Copper transport protein ATOX1 (Atox1), Rattus norvegicus

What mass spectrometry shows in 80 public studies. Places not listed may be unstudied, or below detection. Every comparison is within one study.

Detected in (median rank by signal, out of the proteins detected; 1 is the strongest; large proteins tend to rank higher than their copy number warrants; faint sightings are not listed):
* spleen; no. 97 of 2600 (1 study)
* kidney tubules; no. 450 of 5900 (1 study)
* testis; no. 320 of 3000 (4 studies, 300 to 670)
* urine; no. 270 of 1900 (1 study)
* glomerulus; no. 530 of 6200 (1 study)
* kidney; no. 450 of 4000 (6 studies, 360 to 760)
* primary hepatocytes; no. 340 of 2200 (1 study)
* liver; no. 520 of 3300 (13 studies, middle half 250 to 790)
* lung; no. 730 of 5100 (3 studies, 440 to 1900)
* INS-1 832/13 cells; no. 590 of 3200 (1 study)
* brain; no. 690 of 3200 (6 studies, 550 to 1400)
* PC12 cells; no. 820 of 3600 (3 studies, 780 to 1500)
* skeletal muscle; no. 750 of 2600 (2 studies, 580 to 930)
* medial prefrontal cortex; no. 1000 of 4500 (1 study)
* heart; no. 1000 of 4000 (11 studies, middle half 560 to 1700)
* cortical neurons; no. 920 of 3300 (2 studies, 650 to 1200)
* prostate; no. 1000 of 3900 (1 study)
* hippocampus; no. 1100 of 4800 (7 studies, 530 to 3900)
* astrocytes; no. 820 of 2200 (2 studies, 480 to 1200)
* muscle; no. 680 of 1400 (1 study)
* right ventricle; no. 1300 of 5300 (1 study)
* INS-1E cells; no. 1500 of 6300 (2 studies, 1300 to 1700)
* ovary; no. 920 of 2400 (1 study)
* thymus; no. 1200 of 3800 (1 study)
* trigeminal ganglion; no. 1400 of 4800 (1 study)
* INS-1 cells; no. 1400 of 5000 (1 study)
* left atrium; no. 1500 of 5600 (1 study)
* medial amygdala; no. 1400 of 4500 (1 study)
* neocortex; no. 1200 of 3300 (1 study)
* right atrium; no. 1600 of 5700 (1 study)
* atrial cardiomyocytes; no. 1400 of 4400 (1 study)
* submandibular gland; no. 1500 of 4700 (1 study)
* left ventricle; no. 1600 of 5400 (1 study)
* cardiomyocytes; no. 1400 of 4000 (3 studies, 440 to 2200)
* bone marrow mesenchymal stromal cells; no. 1900 of 7300 (1 study)
* frontal cortex; no. 1800 of 5800 (2 studies, 470 to 3000)
* ependymal cells; no. 780 of 1100 (1 study)
* cerebellar white matter; no. 1600 of 4900 (1 study)
* colon; no. 1000 of 1800 (1 study)
* neurointermediate lobe of pituitary; no. 2000 of 7400 (2 studies, 1900 to 2200)
* spinal cord; no. 1800 of 5500 (4 studies, 730 to 2400)
* heart left ventricle; no. 1600 of 3400 (3 studies, 1400 to 1700)
* cardiac fibroblasts; no. 1500 of 2800 (1 study)
* heart ventricle; no. 1400 of 2100 (1 study)
* RCS cells; no. 1800 of 3400 (1 study)
* cultured neuronal cells; no. 2700 of 6300 (1 study)
* cerebellum molecular layer; no. 2500 of 5100 (1 study)
* nucleus accumbens; no. 2700 of 5900 (2 studies, 1500 to 3900)
* cerebral cortex; no. 2200 of 3900 (1 study)
* NR8383 cells; no. 3000 of 6000 (1 study)

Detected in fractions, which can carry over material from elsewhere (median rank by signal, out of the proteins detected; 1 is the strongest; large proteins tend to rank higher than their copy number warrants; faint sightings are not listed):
* primary hepatocytes, culture medium; no. 170 of 720 (1 study)
* INS-1E cells, cytoplasm; no. 570 of 6800 (1 study)
* liver, microsomes; no. 1100 of 5400 (1 study)

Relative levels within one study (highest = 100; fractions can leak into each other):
* liver 100, spleen 91, kidney 42, testis 34, down to skeletal muscle 17
* liver 100, testis 58, kidney 58, brain 36
* fractions of INS-1E cells: cytoplasm 100, whole 20, nucleus 2, membranes 1

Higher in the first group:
* MCAO with 14 days reperfusion vs sham — right cerebral cortex of adult rats — 2.1x (n=4)
* Rbm20 knockout vs wild type — ventricular heart tissue of 3-week-old rats — 1.6x (n=8)

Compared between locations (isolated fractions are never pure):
* brain vs liver — Rattus norvegicus — 2.5x lower (n=3)
* defect callus with scaffold vs contralateral bone, non-diabetic rats, 21 days — femoral bone tissue of rats — 1.6x higher (n=4)
* cytoplasm vs total lysate — Rattus norvegicus INS-1E cells — 3.5x higher (n=3)
* membrane fraction vs total lysate — Rattus norvegicus INS-1E cells — 26x lower (n=3)
* nucleus vs total lysate — Rattus norvegicus INS-1E cells — 11x lower (n=3)
* kidney vs liver — Rattus norvegicus — 1.8x lower (n=3)
* liver vs brain — Rattus norvegicus — 3.7x higher (n=8, technical repeats)
* lung vs kidney — Rattus norvegicus — 1.5x lower (n=4)
* skeletal muscle vs liver, both fresh frozen — Rattus norvegicus — 3x lower (n=4)
* leg muscle vs kidney — Rattus norvegicus — 1.6x lower (n=4)